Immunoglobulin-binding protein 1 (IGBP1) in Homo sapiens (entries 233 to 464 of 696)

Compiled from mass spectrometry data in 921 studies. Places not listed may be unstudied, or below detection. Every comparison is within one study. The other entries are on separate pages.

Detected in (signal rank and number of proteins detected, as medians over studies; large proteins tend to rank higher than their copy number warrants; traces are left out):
MIA PaCa-2 cells: rank 2200 of 5600 (10 studies, middle half 1800 to 2700)
MDA-MB-231 cells: rank 2000 of 4900 (31 studies, middle half 1600 to 2300)
BT40 cells: rank 2000 of 4600 (1 study)
bronchial epithelial cells: rank 2200 of 5500 (1 study)
bone marrow plasma cells: rank 2100 of 4900 (2 studies, 1800 to 2300)
heart left ventricle: rank 2400 of 6800 (2 studies, 2200 to 2600)
T-REx-293 cells: rank 2500 of 7100 (2 studies, 2200 to 2700)
MEG-01 cells: rank 2500 of 7300 (2 studies, 2300 to 2700)
iPSC-derived midbrain dopaminergic neurons: rank 2400 of 6800 (2 studies, 2000 to 2900)
melanoma: rank 2500 of 7300 (3 studies, 2400 to 3700)
NB4 cells: rank 2100 of 4900 (2 studies, 1800 to 2300)
iPSC-derived astrocytes (Homo sapiens with JC polyomavirus): rank 2600 of 7600 (1 study)
HPAF-II cells: rank 1800 of 3800 (2 studies, 1800 to 1900)
B-ALL cells: rank 1300 of 1800 (1 study)
mature monocyte-derived dendritic cells: rank 1800 of 3800 (1 study)
temporal cortex: rank 2100 of 4800 (2 studies, 2000 to 2200)
PSN1 cells: rank 2800 of 8900 (1 study)
Burkitt lymphoma tumor: rank 2100 of 4900 (1 study)
brain: rank 2100 of 4900 (4 studies, 1400 to 2700)
imBMEP-A cells: rank 1800 of 3500 (1 study)
Caco-2 cells: rank 2300 of 5700 (4 studies, 1800 to 2300)
monocyte-derived mature dendritic cells (Homo sapiens with Human alphaherpesvirus 1): rank 1900 of 3900 (1 study)
BEAS-2B cells: rank 2200 of 5200 (2 studies, 1800 to 2500)
activated CD4+ T cells: rank 1800 of 3400 (1 study)
jejunal enteroids: rank 2500 of 6700 (1 study)
ARPE-19 cells: rank 2400 of 6600 (2 studies, 1600 to 3300)
cardiac fibroblasts: rank 1900 of 3900 (1 study)
dermal microvascular endothelial cells: rank 2500 of 6700 (2 studies, 2100 to 2800)
TEX cells: rank 2500 of 6800 (1 study)
DAOY cells: rank 2300 of 5900 (2 studies, 1800 to 2800)
iPSC-derived macrophages: rank 2600 of 7200 (2 studies, 2500 to 2700)
prefrontal cortex: rank 2800 of 8500 (1 study)
osteosarcoma cells: rank 2500 of 7100 (1 study)
prostate cancer cells: rank 3000 of 9600 (1 study)
ACH-3P cells: rank 1500 of 2600 (1 study)
Panc 10.05 cells: rank 2200 of 5500 (1 study)
luminal progenitor cells: rank 2300 of 5800 (1 study)
HMEC-1 cells: rank 1800 of 3300 (1 study)
trigeminal ganglion: rank 1500 of 2300 (1 study)
esophagus: rank 2100 of 4600 (4 studies, 1300 to 2200)
JSQ-3 cells: rank 1700 of 3300 (1 study)
HMC3 cells: rank 2700 of 8100 (2 studies, 2100 to 3400)
jejunal enterocytes: rank 2400 of 6200 (1 study)
SW48 cells: rank 1800 of 3400 (1 study)
MOLT-16 cells: rank 1800 of 3400 (1 study)
HBEC3-KT cells: rank 2100 of 4600 (1 study)
BT-474 cells: rank 2300 of 5800 (4 studies, 2100 to 3700)
pancreatic cancer cells: rank 2600 of 7000 (2 studies, 2500 to 2600)
HepG2 cells: rank 2500 of 6700 (16 studies, middle half 2300 to 3000)
fibroblasts (Homo sapiens with Human betaherpesvirus 5): rank 2600 of 6900 (1 study)
MOLT-4 cells: rank 2300 of 5600 (2 studies, 1800 to 2800)
GSC456 glioblastoma stem cells: rank 2600 of 7000 (1 study)
MNT-1 cells: rank 2400 of 5800 (2 studies, 2300 to 2400)
Ramos cells: rank 2100 of 4500 (5 studies, 1700 to 2600)
trophoblast stem cells: rank 2200 of 5200 (2 studies, 2000 to 2400)
JeKo-1 cells: rank 2300 of 5500 (1 study)
giant cell tumor of bone cells: rank 2600 of 7000 (1 study)
Kasumi-1 cells: rank 2100 of 4500 (3 studies, 1900 to 3400)
neurons: rank 2400 of 5800 (1 study)
P12-ICHIKAWA cells: rank 1800 of 3300 (1 study)
LGG275 astrocytoma cells: rank 2300 of 5300 (1 study)
HEK293T cells: rank 2300 of 5600 (38 studies, middle half 1600 to 2700)
A2780 cells: rank 2700 of 7300 (3 studies, 2400 to 3400)
lung: rank 2900 of 8800 (3 studies, 2300 to 3000)
fibroblasts: rank 2600 of 6800 (5 studies, 1600 to 4100)
colorectal tumor: rank 2500 of 6100 (3 studies, 2400 to 2700)
double-positive cells: rank 2400 of 5800 (1 study)
PL-21 cells: rank 2400 of 5700 (1 study)
THP-1 cells: rank 2400 of 5900 (11 studies, middle half 2300 to 2800)
WM239A cells: rank 2700 of 7200 (1 study)
Hs 766T cells: rank 1600 of 2700 (1 study)
melanoma tumor: rank 1600 of 2700 (1 study)
platelets: rank 1900 of 3600 (2 studies, 1600 to 2200)
iPSC-derived neurons: rank 2700 of 7500 (4 studies, 2100 to 5400)
SU-DIPGXIII cells: rank 1600 of 2600 (1 study)
MM.1S cells: rank 2400 of 5600 (8 studies, middle half 2100 to 2800)
MCF7 and T47D cells: rank 2700 of 7400 (1 study)
SiHa cells (Homo sapiens with Human papillomavirus type 16): rank 2000 of 3900 (1 study)
RPTEC/TERT1 cells: rank 2000 of 4000 (1 study)
pancreatic duct-like organoids: rank 2300 of 5200 (2 studies, 2200 to 2400)
HSB-2 cells: rank 1800 of 3300 (1 study)
CCRF-CEM cells: rank 1900 of 3600 (1 study)
ACHN cells: rank 1900 of 3400 (1 study)
COR-L24 cells: rank 3000 of 8500 (1 study)
UM-UC-3 cells: rank 2300 of 5200 (1 study)
endothelial colony forming cells: rank 2900 of 8300 (1 study)
SIG-M5 cells: rank 2500 of 5800 (1 study)
lung adenocarcinoma cells: rank 2700 of 7100 (2 studies, 1700 to 3700)
Flp-In T-REx 293 cells: rank 2900 of 8300 (1 study)
articular chondrocytes: rank 2700 of 7200 (1 study)
induced pluripotent stem cells: rank 2800 of 7800 (13 studies, middle half 2700 to 3200)
SK-MEL-239 cells: rank 2200 of 4700 (1 study)
OVCAR-3 cells: rank 2800 of 7300 (3 studies, 1400 to 5100)
SET-2 cells: rank 2500 of 5900 (1 study)
tonsil: rank 2300 of 5000 (1 study)
ERα-CALUX cells: rank 2200 of 4700 (1 study)
tear fluid: rank 1800 of 3200 (2 studies, 1700 to 2000)
gingival crevicular fluid (Homo sapiens with microbial community): rank 1600 of 2500 (1 study)
induced regulatory T cells: rank 1900 of 3500 (1 study)
dermal lymphatic endothelial cells: rank 2200 of 4600 (1 study)
lentoid bodies: rank 3000 of 8700 (1 study)
UT-7 cells: rank 2500 of 5900 (1 study)
Hs 578T cells: rank 2500 of 5600 (2 studies, 2400 to 2600)
dental pulp stem cells: rank 2200 of 4400 (1 study)
MM6 cells: rank 2500 of 5900 (1 study)
T cells: rank 2100 of 4100 (4 studies, 1300 to 2400)
lung tumor: rank 2700 of 6800 (2 studies, 2000 to 3400)
DLD-1 cells: rank 2100 of 4200 (8 studies, middle half 2000 to 2300)
pericytes: rank 2700 of 6500 (1 study)
T2 cells: rank 2300 of 4700 (1 study)
hepatic progenitor cells: rank 1900 of 3400 (1 study)
SD-1 cells: rank 2500 of 5700 (1 study)
neural stem cells: rank 3000 of 8400 (2 studies, 2600 to 3500)
neutrophils: rank 1900 of 3200 (3 studies, 700 to 2000)
keratinocytes: rank 2200 of 4200 (4 studies, 1600 to 2800)
THP-1 macrophages: rank 2500 of 5500 (7 studies, 1200 to 3200)
HPB-ALL cells: rank 1900 of 3200 (1 study)
PLB-985 cells: rank 2600 of 5900 (1 study)
iPSC-derived neuronal cells: rank 2900 of 7600 (1 study)
pancreas: rank 2600 of 6200 (3 studies, 1700 to 3000)
induced neurons: rank 2900 of 7600 (3 studies, 2000 to 3100)
LNCaP cells: rank 2700 of 6600 (3 studies, 1500 to 2900)
RS4;11 cells: rank 2600 of 5800 (1 study)
mesangial cells: rank 2800 of 6800 (1 study)
iPSC-derived cardiomyocyte differentiation culture: rank 2200 of 4400 (1 study)
MV4-11 cells: rank 2700 of 6300 (6 studies, 1900 to 4000)
low-grade serous ovarian carcinoma cell lines: rank 2500 of 5500 (1 study)
K029A cells: rank 2700 of 6600 (1 study)
cortical organoids: rank 2400 of 4900 (3 studies, 1500 to 3100)
monocyte-derived mature dendritic cells: rank 2100 of 3900 (1 study)
Huh7 cells: rank 2900 of 7400 (9 studies, middle half 2500 to 3300)
medulloblastoma: rank 3000 of 7700 (2 studies, 2200 to 3700)
HGEK-16 gingival keratinocytes: rank 1900 of 3100 (1 study)
ECRF24 cells: rank 1900 of 3300 (1 study)
A375R cells: rank 2500 of 5600 (1 study)
synovial fibroblasts: rank 2200 of 4100 (2 studies, 1400 to 2900)
granulosa cells: rank 2600 of 5700 (1 study)
K562 cells: rank 2700 of 6200 (19 studies, middle half 2000 to 3100)
22Rv1 cells: rank 2600 of 6000 (5 studies, 880 to 4300)
SCC13 cells: rank 2300 of 4400 (1 study)
iPSC-derived endothelial cells: rank 2800 of 6700 (1 study)
monocyte-derived mature dendritic cells (Homo sapiens with Human alphaherpesvirus 2): rank 2100 of 3900 (1 study)
trophectoderm stem cells: rank 1900 of 3000 (1 study)
H460 cells: rank 2400 of 4800 (2 studies, 1900 to 2800)
memory T cells: rank 2500 of 5500 (1 study)
gingival fibroblasts (Homo sapiens with Human alphaherpesvirus 1): rank 2500 of 5200 (1 study)
Mono-Mac-6 cells: rank 2700 of 6000 (1 study)
chronic lymphocytic leukemia cells: rank 2200 of 4000 (2 studies, 1900 to 2400)
HGEK-16 gingival keratinocytes (Homo sapiens with Aggregatibacter aphrophilus with Aggregatibacter actinomycetemcomitans): rank 2000 of 3300 (1 study)
HPAC cells: rank 2700 of 6100 (1 study)
PEER cells: rank 2000 of 3400 (1 study)
brain microvascular endothelial cells: rank 2400 of 4900 (5 studies, 1900 to 2700)
EOL-1 cells: rank 2600 of 5900 (1 study)
lung microvascular endothelial cells: rank 2400 of 4600 (1 study)
HaCaT cells (Homo sapiens with Human alphaherpesvirus 1): rank 2600 of 5800 (1 study)
cultured breast cell line: rank 2900 of 6900 (1 study)
frontal cortex: rank 2600 of 5500 (2 studies, 2200 to 3000)
VCaP cells: rank 2900 of 7100 (1 study)
germinal vesicle oocytes: rank 2700 of 6000 (1 study)
CD34+ hematopoietic stem/progenitor cells: rank 2900 of 7000 (1 study)
KURAMOCHI cells: rank 2500 of 5100 (1 study)
skeletal muscle myotubes: rank 2000 of 3300 (1 study)
iPSC-derived dopaminergic neurons: rank 3300 of 8800 (1 study)
H9 embryonic stem cells: rank 2400 of 4600 (1 study)
prostate tumor orthograft (Homo sapiens with Mus musculus): rank 1800 of 2700 (1 study)
liver spheroids: rank 2700 of 5900 (1 study)
HT-1080 cells: rank 2900 of 6600 (4 studies, 1700 to 3900)
embryonic stem cells: rank 3200 of 8100 (4 studies, 2100 to 3400)
patient-derived tumoroids: rank 2900 of 6600 (1 study)
choroid plexus organoids: rank 2800 of 6300 (1 study)
KBM-7 cells: rank 3100 of 7500 (1 study)
conventional CD4+ T cells: rank 1900 of 3000 (1 study)
SW1990 cells: rank 3000 of 7000 (1 study)
SW1463 cells: rank 3300 of 8600 (1 study)
right atrium: rank 2600 of 5200 (2 studies, 2500 to 2600)
H4 neuroglioma cells: rank 2100 of 3500 (1 study)
SK-BR-3 cells: rank 2700 of 5700 (2 studies, 1900 to 3400)
HPNE cells: rank 2500 of 4900 (1 study)
CD8+ T cells: rank 1800 of 2600 (1 study)
myoblasts: rank 2100 of 3400 (1 study)
LOUCY cells: rank 2100 of 3600 (1 study)
pleura: rank 2700 of 5500 (1 study)
mature monocyte-derived dendritic cells (Homo sapiens with human herpesvirus 2): rank 2200 of 3800 (1 study)
pancreatic stroma: rank 2600 of 5300 (1 study)
bone marrow mesenchymal stem cells: rank 3000 of 7100 (1 study)
NT2-D1 cells: rank 2500 of 4800 (1 study)
CD8+ CAR-T cells: rank 2900 of 6400 (1 study)
KG-1 cells: rank 2800 of 6000 (1 study)
blood neutrophils: rank 2300 of 4200 (4 studies, 1600 to 2700)
RPE1 cells: rank 2400 of 4600 (3 studies, 1700 to 3000)
HFFF-TERT fibroblasts: rank 3000 of 6900 (2 studies, 2600 to 3400)
pancreatic islets: rank 2700 of 5800 (2 studies, 2400 to 3100)
myoblasts (Homo sapiens with Zika virus): rank 2100 of 3300 (1 study)
stem cell-derived cardiomyocyte aggregates: rank 2300 of 4000 (1 study)
stem cell-derived cerebral organoids: rank 2700 of 5600 (1 study)
OCI-AML5 cells: rank 2800 of 5900 (1 study)
Huh7 cells (Homo sapiens with MERS coronavirus): rank 3000 of 6900 (1 study)
coronary artery smooth muscle cells: rank 2200 of 3600 (2 studies, 2100 to 2200)
2-cell embryo: rank 2800 of 6100 (1 study)
cerebral organoids: rank 3000 of 6800 (5 studies, 2000 to 3200)
naive T cells: rank 2700 of 5400 (1 study)
DU145 cells: rank 2900 of 6200 (2 studies, 2800 to 2900)
head and neck squamous cell carcinoma tumor: rank 3500 of 9200 (1 study)
QH cells: rank 2200 of 3500 (1 study)
cultured adipocytes: rank 2800 of 6000 (1 study)
SUP-T1 cells: rank 2000 of 3100 (1 study)
THP-1 cells (Homo sapiens with Semliki Forest virus): rank 2600 of 4900 (1 study)
breast: rank 3000 of 6600 (2 studies, 2900 to 3000)
ML-2 cells: rank 2800 of 5800 (1 study)
IGROV1 cells: rank 2700 of 5200 (1 study)
NB1 cells: rank 3400 of 8300 (2 studies, 3100 to 3600)
cartilage chondrocytes: rank 2100 of 3100 (1 study)
AC16 cells (Homo sapiens with Severe acute respiratory syndrome coronavirus 2): rank 2400 of 4400 (1 study)
HGEK-16 gingival keratinocytes (Homo sapiens with Aggregatibacter aphrophilus): rank 2100 of 3300 (1 study)
adrenal gland: rank 3100 of 6900 (2 studies, 2600 to 3500)
spleen: rank 2100 of 3200 (1 study)
glioblastoma stem cells: rank 2200 of 3400 (1 study)
OMM2.5 cells: rank 2100 of 3400 (1 study)
SEM cells: rank 3400 of 8100 (1 study)
tumor pericytes: rank 2800 of 5600 (1 study)
HFFF-TERT fibroblasts (Homo sapiens with Vaccinia virus): rank 3100 of 6900 (2 studies, 2600 to 3600)
HK-2 cells (Homo sapiens with Severe acute respiratory syndrome coronavirus 2): rank 2500 of 4300 (1 study)
NALM-6 cells: rank 3400 of 8100 (1 study)
OE33 cells: rank 2500 of 4600 (2 studies, 1900 to 3200)
regulatory T cells: rank 2100 of 3100 (1 study)
CD3+ T cells: rank 2100 of 3100 (1 study)
OCI-AML2 cells: rank 2700 of 5200 (2 studies, 2500 to 3000)
HK-2 cells: rank 2600 of 4600 (2 studies, 2200 to 2900)
SKM-1 cells: rank 2900 of 6000 (1 study)
iPSC-derived astrocytes: rank 3100 of 6900 (3 studies, 2000 to 4200)
colon mucosa: rank 2600 of 4600 (2 studies, 2500 to 2600)
HL-60 cells: rank 2900 of 5700 (3 studies, 1200 to 3400)